DNA polymerase alpha catalytic subunit A, putative (PBANKA_0613200) in Plasmodium berghei

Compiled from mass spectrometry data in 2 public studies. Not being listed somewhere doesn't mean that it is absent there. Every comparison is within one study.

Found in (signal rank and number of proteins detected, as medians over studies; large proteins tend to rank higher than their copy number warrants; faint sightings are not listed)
zygotes: rank 620 of 1200 (1 study)

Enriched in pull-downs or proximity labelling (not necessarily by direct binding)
mCherry-PP1c pull-down vs wild-type control pull-down — anti-RFP pull-downs from Plasmodium berghei ANKA gametocytes — 5.3× (n=5)
mCherry-PP1c pull-down vs wild-type control pull-down — anti-RFP pull-downs from Plasmodium berghei ANKA schizonts — 6.8× (n=5)